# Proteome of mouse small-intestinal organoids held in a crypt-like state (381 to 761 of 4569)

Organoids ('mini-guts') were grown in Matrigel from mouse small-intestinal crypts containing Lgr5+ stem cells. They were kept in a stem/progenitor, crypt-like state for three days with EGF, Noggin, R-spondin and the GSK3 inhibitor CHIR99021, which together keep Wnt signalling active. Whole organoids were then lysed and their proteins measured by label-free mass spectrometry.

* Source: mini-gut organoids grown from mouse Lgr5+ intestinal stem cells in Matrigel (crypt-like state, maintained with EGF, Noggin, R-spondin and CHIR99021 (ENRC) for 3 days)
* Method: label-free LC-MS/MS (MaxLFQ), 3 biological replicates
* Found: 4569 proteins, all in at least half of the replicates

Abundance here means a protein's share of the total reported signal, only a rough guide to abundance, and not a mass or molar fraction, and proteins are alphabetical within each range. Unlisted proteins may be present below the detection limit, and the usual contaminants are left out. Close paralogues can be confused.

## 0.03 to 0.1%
Aars1 (Alanine--tRNA ligase, cytoplasmic); Acadl (Long-chain specific acyl-CoA dehydrogenase, mitochondrial); Acadvl (Very long-chain specific acyl-CoA dehydrogenase, mitochondrial); Acat2 (Acetyl-CoA acetyltransferase, cytosolic); Aco1 (Cytoplasmic aconitate hydratase); Agr2 (Anterior gradient protein 2 homolog); Aifm1 (Apoptosis-inducing factor 1, mitochondrial); Ak3 (GTP:AMP phosphotransferase AK3, mitochondrial); Aldh9a1 (4-trimethylaminobutyraldehyde dehydrogenase); Anxa11 (Annexin A11); Anxa13 (Annexin A13); Anxa3 (Annexin A3); Ap2b1 (AP-2 complex subunit beta); Arf1/Arf3/Arf2 (ADP-ribosylation factor 1); Arpc2 (Actin-related protein 2/3 complex subunit 2); Arpc4 (Actin-related protein 2/3 complex subunit 4).
Asns (Asparagine synthetase [glutamine-hydrolyzing]); Atad3a (ATPase family AAA domain-containing protein 3A); Atp5f1d (ATP synthase F(1) complex subunit delta, mitochondrial); Atp5mg (ATP synthase F(0) complex subunit g, mitochondrial); Atp8b1 (Phospholipid-transporting ATPase IC); Bsg (Basigin); C1qbp (Complement component 1 Q subcomponent-binding protein, mitochondrial); Calu (Calumenin); Cand1 (Cullin-associated NEDD8-dissociated protein 1); Cdc42 (Cell division control protein 42 homolog); Cdh1 (Cadherin-1); Chdh (Choline dehydrogenase, mitochondrial); Copb1 (Coatomer subunit beta); Copb2 (Coatomer subunit beta'); Coro1c (Coronin-1C); Cox5a (Cytochrome c oxidase subunit 5A, mitochondrial).
Cox6c (Cytochrome c oxidase subunit 6C); Cyb5r3 (NADH-cytochrome b5 reductase 3); Cyc1 (Cytochrome c1, heme protein, mitochondrial); Ddx20 (Probable ATP-dependent RNA helicase DDX20); Dhrs4 (Dehydrogenase/reductase SDR family member 4); Dhx15 (ATP-dependent RNA helicase DHX15); Dkc1 (H/ACA ribonucleoprotein complex subunit DKC1); Dlat (Dihydrolipoyllysine-residue acetyltransferase component of pyruvate dehydrogenase complex, mitochondrial); Dpysl2 (Dihydropyrimidinase-related protein 2); Echs1 (Enoyl-CoA hydratase, mitochondrial); Eftud2 (116 kDa U5 small nuclear ribonucleoprotein component); Eif2s1 (Eukaryotic translation initiation factor 2 subunit 1); Eif2s2 (Eukaryotic translation initiation factor 2 subunit 2); Eif3b (Eukaryotic translation initiation factor 3 subunit B); Eif3c (Eukaryotic translation initiation factor 3 subunit C); Eif4a3 (Eukaryotic initiation factor 4A-III).
Eif4g1 (Eukaryotic translation initiation factor 4 gamma 1); Eps8l3 (Epidermal growth factor receptor kinase substrate 8-like protein 3); Erp44 (Endoplasmic reticulum resident protein 44); Esd (S-formylglutathione hydrolase); Etfb (Electron transfer flavoprotein subunit beta); G3bp1 (Ras GTPase-activating protein-binding protein 1); Gart (Trifunctional purine biosynthetic protein adenosine-3); Gcn1 (Stalled ribosome sensor GCN1); Gfpt1 (Glutamine--fructose-6-phosphate aminotransferase [isomerizing] 1); Gsr (Glutathione reductase, mitochondrial); Gsta4 (Glutathione S-transferase A4); H2az2/H2az1 (Histone H2A.V); Hadh (Hydroxyacyl-coenzyme A dehydrogenase, mitochondrial); Hdlbp (Vigilin); Hnrnpul2 (Heterogeneous nuclear ribonucleoprotein U-like protein 2); Hsd17b10 (3-hydroxyacyl-CoA dehydrogenase type-2).
Hsd17b11 (Estradiol 17-beta-dehydrogenase 11); Hsd17b4 (Peroxisomal multifunctional enzyme type 2); Hsph1 (Heat shock protein 105 kDa); Iap (Intestinal-type alkaline phosphatase); Iars1 (Isoleucine--tRNA ligase, cytoplasmic); Idi1 (Isopentenyl-diphosphate Delta-isomerase 1); Ipo5 (Importin-5); Itgb1 (Integrin beta-1); Jup (Junction plakoglobin); Kars1 (Lysine--tRNA ligase); Lad1 (Ladinin-1); Lap3 (Cytosol aminopeptidase); Lars1 (Leucine--tRNA ligase, cytoplasmic); Lasp1 (LIM and SH3 domain protein 1); Lgals3 (Galectin-3); Mars1 (Methionine--tRNA ligase, cytoplasmic).
Mat2a (S-adenosylmethionine synthase isoform type-2); Matr3 (Matrin-3); Mcm2 (DNA replication licensing factor MCM2); Mcm3 (DNA replication licensing factor MCM3); Mcm4 (DNA replication licensing factor MCM4); Mcm5 (DNA replication licensing factor MCM5); Mcm6 (DNA replication licensing factor MCM6); Mcm7 (DNA replication licensing factor MCM7); Mlec (Malectin); Mtarc2 (Mitochondrial amidoxime reducing component 2); Mthfd1l (Monofunctional C1-tetrahydrofolate synthase, mitochondrial); Mvp (Major vault protein); Naca (Nascent polypeptide-associated complex subunit alpha, muscle-specific form); Ndufv1 (NADH dehydrogenase [ubiquinone] flavoprotein 1, mitochondrial); Nherf1 (Na(+)/H(+) exchange regulatory cofactor NHE-RF1); Nid1 (Nidogen-1).
Npepps (Puromycin-sensitive aminopeptidase); Nsdhl (Sterol-4-alpha-carboxylate 3-dehydrogenase, decarboxylating); Nsun2 (RNA cytosine C(5)-methyltransferase NSUN2); Nucb1 (Nucleobindin-1); Nup155 (Nuclear pore complex protein Nup155); Oxct1 (Succinyl-CoA:3-ketoacid coenzyme A transferase 1, mitochondrial); Park7 (Parkinson disease protein 7 homolog); Pck2 (Phosphoenolpyruvate carboxykinase [GTP], mitochondrial); Pdha1 (Pyruvate dehydrogenase E1 component subunit alpha, somatic form, mitochondrial); Pdhb (Pyruvate dehydrogenase E1 component subunit beta, mitochondrial); Pebp1 (Phosphatidylethanolamine-binding protein 1); Pfkl (ATP-dependent 6-phosphofructokinase, liver type); Pfkp (ATP-dependent 6-phosphofructokinase, platelet type); Pklr (Pyruvate kinase PKLR); Plcb3 (1-phosphatidylinositol 4,5-bisphosphate phosphodiesterase beta-3); Pls1 (Plastin-1).
Ppp1ca (Serine/threonine-protein phosphatase PP1-alpha catalytic subunit); Prdx3 (Thioredoxin-dependent peroxide reductase, mitochondrial); Prep (Prolyl endopeptidase); Prkcsh (Glucosidase 2 subunit beta); Psma1 (Proteasome subunit alpha type-1); Psma7 (Proteasome subunit alpha type-7); Psmc1 (26S proteasome regulatory subunit 4); Psmc2 (26S proteasome regulatory subunit 7); Psmc4 (26S proteasome regulatory subunit 6B); Psmc6 (26S proteasome regulatory subunit 10B); Psmd1 (26S proteasome non-ATPase regulatory subunit 1); Psmd11 (26S proteasome non-ATPase regulatory subunit 11); Psmd3 (26S proteasome non-ATPase regulatory subunit 3); Ptgr1 (Prostaglandin reductase 1); Qars1 (Glutamine--tRNA ligase); Rab6a/Rab6b (Ras-related protein Rab-6A).
Rab7a (Ras-related protein Rab-7a); Raly (RNA-binding protein Raly); Ranbp1 (Ran-specific GTPase-activating protein); Rbbp7 (Histone-binding protein RBBP7); Rbm14 (RNA-binding protein 14); Rdh11 (Retinol dehydrogenase 11); Rhoa (Transforming protein RhoA); Rnh1 (Ribonuclease inhibitor); Rnpep (Aminopeptidase B); Rpl22 (Large ribosomal subunit protein eL22); Rpl29 (Large ribosomal subunit protein eL29); Rpl35 (Large ribosomal subunit protein uL29); Rpl36a (Large ribosomal subunit protein eL42); Rpl37a (Large ribosomal subunit protein eL43); Rplp1 (Large ribosomal subunit protein P1); Rps28 (Small ribosomal subunit protein eS28).
Rsl1d1 (Ribosomal L1 domain-containing protein 1); Rtn4 (Reticulon-4); Ruvbl1 (RuvB-like 1); Sars1 (Serine--tRNA ligase, cytoplasmic); Sec31a (Protein transport protein Sec31A); Sec61a1/Sec61a2 (Protein transport protein Sec61 subunit alpha isoform 1); Serpinb1a (Leukocyte elastase inhibitor A); Serpinb6 (Serpin B6); Sf3a1 (Splicing factor 3A subunit 1); Sf3b3 (Splicing factor 3B subunit 3); Smarca5 (SWI/SNF-related matrix-associated actin-dependent regulator of chromatin subfamily A member 5); Snrnp200 (U5 small nuclear ribonucleoprotein 200 kDa helicase); Snrpd2 (Small nuclear ribonucleoprotein Sm D2); Snrpd3 (Small nuclear ribonucleoprotein Sm D3); Srrm2 (Serine/arginine repetitive matrix protein 2); Srsf7 (Serine/arginine-rich splicing factor 7).
Sucla2 (Succinate--CoA ligase [ADP-forming] subunit beta, mitochondrial); Supt16h (FACT complex subunit SPT16); Tecr (Very-long-chain enoyl-CoA reductase); Tfrc (Transferrin receptor protein 1); Thrap3 (Thyroid hormone receptor-associated protein 3); Tjp2 (Tight junction protein 2); Tln1 (Talin-1); Tmed10 (Transmembrane emp24 domain-containing protein 10); Tmed5 (Transmembrane emp24 domain-containing protein 5); Tomm70 (Mitochondrial import receptor subunit TOM70); Tpt1 (Translationally-controlled tumor protein); Tspan8 (Tetraspanin-8); Txndc5 (Thioredoxin domain-containing protein 5); Txnl1 (Thioredoxin-like protein 1); Uggt1 (UDP-glucose:glycoprotein glucosyltransferase 1); Upf1 (Regulator of nonsense transcripts 1).
Uqcrfs1 (Cytochrome b-c1 complex subunit Rieske, mitochondrial); Vcl (Vinculin); Wars1 (Tryptophan--tRNA ligase, cytoplasmic); Ywhab (14-3-3 protein beta/alpha); Ywhah (14-3-3 protein eta).

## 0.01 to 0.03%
Aacs (Acetoacetyl-CoA synthetase); Abcd3 (ATP-binding cassette sub-family D member 3); Abce1 (ATP-binding cassette sub-family E member 1); Acaa1a (3-ketoacyl-CoA thiolase A, peroxisomal); Acads (Short-chain specific acyl-CoA dehydrogenase, mitochondrial); Acin1 (Apoptotic chromatin condensation inducer in the nucleus); Acox1 (Peroxisomal acyl-coenzyme A oxidase 1); Actr2 (Actin-related protein 2); Adh1 (Alcohol dehydrogenase 1); Aimp1 (Aminoacyl tRNA synthase complex-interacting multifunctional protein 1); Ak2 (Adenylate kinase 2, mitochondrial); Akr1a1 (Aldo-keto reductase family 1 member A1); Akr1b1 (Aldo-keto reductase family 1 member B1); Alyref (THO complex subunit 4); Anp32b (Acidic leucine-rich nuclear phosphoprotein 32 family member B); Anxa5 (Annexin A5).
Anxa7 (Annexin A7); Aprt (Adenine phosphoribosyltransferase); Arcn1 (Coatomer subunit delta); Arpc3 (Actin-related protein 2/3 complex subunit 3); Atp5me (ATP synthase F(0) complex subunit e, mitochondrial); Atp6v1a (V-type proton ATPase catalytic subunit A); Bcap31 (B-cell receptor-associated protein 31); Bpnt1 (3'(2'),5'-bisphosphate nucleotidase 1); Bzw1 (eIF5-mimic protein 2); Caprin1 (Caprin-1); Capza2 (F-actin-capping protein subunit alpha-2); Capzb (F-actin-capping protein subunit beta); Cbx3 (Chromobox protein homolog 3); Ces2e (Pyrethroid hydrolase Ces2e); Cgn (Cingulin); Clta (Clathrin light chain A).
Cnbp (CCHC-type zinc finger nucleic acid binding protein); Copg1 (Coatomer subunit gamma-1); Cotl1 (Coactosin-like protein); Cox5b (Cytochrome c oxidase subunit 5B, mitochondrial); Cpne3 (Copine-3); Cpt2 (Carnitine O-palmitoyltransferase 2, mitochondrial); Csde1 (Cold shock domain-containing protein E1); Cttn (Src substrate cortactin); Cycs (Cytochrome c, somatic); Ddb1 (DNA damage-binding protein 1); Ddx1 (ATP-dependent RNA helicase DDX1); Ddx17 (Probable ATP-dependent RNA helicase DDX17); Ddx46 (Probable ATP-dependent RNA helicase DDX46); Dlst (Dihydrolipoyllysine-residue succinyltransferase component of 2-oxoglutarate dehydrogenase complex, mitochondrial); Dnaja1 (DnaJ homolog subfamily A member 1); Dnaja2 (DnaJ homolog subfamily A member 2).
Dnmt1 (DNA (cytosine-5)-methyltransferase 1); Dpp3 (Dipeptidyl peptidase 3); Dsg2 (Desmoglein-2); Eif3l (Eukaryotic translation initiation factor 3 subunit L); Eif4b (Eukaryotic translation initiation factor 4B); Eif4g2 (Eukaryotic translation initiation factor 4 gamma 2); Eif5b (Eukaryotic translation initiation factor 5B); Eif6 (Eukaryotic translation initiation factor 6); Erh (Enhancer of rudimentary homolog); Erlin2 (Erlin-2); Etfdh (Electron transfer flavoprotein-ubiquinone oxidoreductase, mitochondrial); FAM120A (Constitutive coactivator of PPAR-gamma-like protein 1); Fam162a (Protein FAM162A); Farsb (Phenylalanine--tRNA ligase beta subunit); Fbp2 (Fructose-1,6-bisphosphatase isozyme 2); Gls (Glutaminase kidney isoform, mitochondrial).
Gmps (GMP synthase [glutamine-hydrolyzing]); Gnb1 (Guanine nucleotide-binding protein G(I)/G(S)/G(T) subunit beta-1); Golm1 (Golgi membrane protein 1); Gpd1 (Glycerol-3-phosphate dehydrogenase [NAD(+)], cytoplasmic); Grpel1 (GrpE protein homolog 1, mitochondrial); Gsn (Gelsolin); Gss (Glutathione synthetase); Gstm3 (Glutathione S-transferase Mu 3); Hdgf (Hepatoma-derived growth factor); Hk2 (Hexokinase-2); Huwe1 (E3 ubiquitin-protein ligase HUWE1); Iars2 (Isoleucine--tRNA ligase, mitochondrial); Idh3g (Isocitrate dehydrogenase [NAD] subunit gamma 1, mitochondrial); Itga2 (Integrin alpha-2); Itpr3 (Inositol 1,4,5-trisphosphate-gated calcium channel ITPR3); Kif5b (Kinesin-1 heavy chain).
Ktn1 (Kinectin); Letm1 (Mitochondrial proton/calcium exchanger protein); Lgals9 (Galectin-9); Lig1 (DNA ligase 1); Lman1 (Protein ERGIC-53); Lmnb2 (Lamin-B2); Marcks (Myristoylated alanine-rich C-kinase substrate); Mcu (Calcium uniporter protein, mitochondrial); Metap2 (Methionine aminopeptidase 2); Misp (Mitotic interactor and substrate of PLK1); Mmp7 (Matrilysin); Mrpl12 (Large ribosomal subunit protein bL12m); Mta2 (Metastasis-associated protein MTA2); Mtch2 (Mitochondrial carrier homolog 2); Myo1a (Unconventional myosin-Ia); Nadk2 (NAD kinase 2, mitochondrial).
Nap1l1 (Nucleosome assembly protein 1-like 1); Nasp (Nuclear autoantigenic sperm protein); Ndufa4 (Cytochrome c oxidase subunit NDUFA4); Ndufa8 (NADH dehydrogenase [ubiquinone] 1 alpha subcomplex subunit 8); Ndufa9 (NADH dehydrogenase [ubiquinone] 1 alpha subcomplex subunit 9, mitochondrial); Ndufs2 (NADH dehydrogenase [ubiquinone] iron-sulfur protein 2, mitochondrial); Ndufs3 (NADH dehydrogenase [ubiquinone] iron-sulfur protein 3, mitochondrial); Nedd4 (E3 ubiquitin-protein ligase NEDD4); Nnt (NAD(P) transhydrogenase, mitochondrial); Nolc1 (Nucleolar and coiled-body phosphoprotein 1); Nomo1 (BOS complex subunit NOMO1); Nop2 (28S rRNA (cytosine-C(5))-methyltransferase); Nudc (Nuclear migration protein nudC); Nup93 (Nuclear pore complex protein Nup93); Ola1 (Obg-like ATPase 1); Olfm4 (Olfactomedin-4).
Pak2 (Serine/threonine-protein kinase PAK 2); Parp1 (Poly [ADP-ribose] polymerase 1); Pcbp2 (Poly(rC)-binding protein 2); Pdlim1 (PDZ and LIM domain protein 1); Pds5a (Sister chromatid cohesion protein PDS5 homolog A); Pgap1 (GPI inositol-deacylase); Pgm1 (Phosphoglucomutase-1); Pgm2 (Phosphopentomutase); Plin3 (Perilipin-3); Pls3 (Plastin-3); Pnp (Purine nucleoside phosphorylase); Ppa1 (Inorganic pyrophosphatase); Ppid (Peptidyl-prolyl cis-trans isomerase D); Ppp1r12a (Protein phosphatase 1 regulatory subunit 12A); Ppp1r1b (Protein phosphatase 1 regulatory subunit 1B); Ppp2ca (Serine/threonine-protein phosphatase 2A catalytic subunit alpha isoform).
Prmt1 (Protein arginine N-methyltransferase 1); Prps1 (Ribose-phosphate pyrophosphokinase 1); Psat1 (Phosphoserine aminotransferase); Psma2 (Proteasome subunit alpha type-2); Psma3 (Proteasome subunit alpha type-3); Psma5 (Proteasome subunit alpha type-5); Psma6 (Proteasome subunit alpha type-6); Psmb5 (Proteasome subunit beta type-5); Psmc3 (26S proteasome regulatory subunit 6A); Psmc5 (26S proteasome regulatory subunit 8); Psmd12 (26S proteasome non-ATPase regulatory subunit 12); Psmd13 (26S proteasome non-ATPase regulatory subunit 13); Psmd6 (26S proteasome non-ATPase regulatory subunit 6); Psmd7 (26S proteasome non-ATPase regulatory subunit 7); Ptges3 (Prostaglandin E synthase 3); Rab14 (Ras-related protein Rab-14).
Rab2a (Ras-related protein Rab-2A); Rac1/Rac3 (Ras-related C3 botulinum toxin substrate 1); Rad23b (UV excision repair protein RAD23 homolog B); Rangap1 (Ran GTPase-activating protein 1); Rbm3 (RNA-binding protein 3); Rcc1 (Regulator of chromosome condensation); Rcc2 (Protein RCC2); Rps15 (Small ribosomal subunit protein uS19); Rps27 (Small ribosomal subunit protein eS27); Rps29 (Small ribosomal subunit protein uS14); Rtcb (RNA-splicing ligase RtcB homolog); Ruvbl2 (RuvB-like 2); S100a10 (Protein S100-A10); Scp2 (Sterol carrier protein 2); Septin7 (Septin-7); Sfxn1 (Sideroflexin-1).
Shmt1 (Serine hydroxymethyltransferase, cytosolic); Slc25a13 (Electrogenic aspartate/glutamate antiporter SLC25A13, mitochondrial); Slc25a24 (Mitochondrial adenyl nucleotide antiporter SLC25A24); Slc3a2 (Amino acid transporter heavy chain SLC3A2); Smc1a (Structural maintenance of chromosomes protein 1A); Smc2 (Structural maintenance of chromosomes protein 2); Smc3 (Structural maintenance of chromosomes protein 3); Smc4 (Structural maintenance of chromosomes protein 4); Snrnp70 (U1 small nuclear ribonucleoprotein 70 kDa); Snrpa (U1 small nuclear ribonucleoprotein A); Sod2 (Superoxide dismutase [Mn], mitochondrial); Sri (Sorcin); Srrt (Serrate RNA effector molecule homolog); Srsf2 (Serine/arginine-rich splicing factor 2); Srsf6 (Serine/arginine-rich splicing factor 6); Ssr4 (Translocon-associated protein subunit delta).
Ssrp1 (FACT complex subunit SSRP1); St13 (Hsc70-interacting protein); Stmn1 (Stathmin); Stoml2 (Stomatin-like protein 2, mitochondrial); Stt3a (Dolichyl-diphosphooligosaccharide--protein glycosyltransferase subunit STT3A); Suox (Sulfite oxidase, mitochondrial); Tars1 (Threonine--tRNA ligase 1, cytoplasmic); Tjp1 (Tight junction protein 1); Tmsb4x (Thymosin beta-4); Tnpo1 (Transportin-1); Top2b (DNA topoisomerase 2-beta); Tpd52 (Tumor protein D52); Tra2b (Transformer-2 protein homolog beta); Tuba1c/Tuba8 (Tubulin alpha-1C chain); Twf1 (Twinfilin-1); U2af1 (Splicing factor U2AF 35 kDa subunit).
Ube2l3 (Ubiquitin-conjugating enzyme E2 L3); Ube2n (Ubiquitin-conjugating enzyme E2 N); Uqcrb (Cytochrome b-c1 complex subunit 7); Uqcrq (Cytochrome b-c1 complex subunit 8); Usp14 (Ubiquitin carboxyl-terminal hydrolase 14); Vps35 (Vacuolar protein sorting-associated protein 35); Xpo1 (Exportin-1); Ywhag (14-3-3 protein gamma).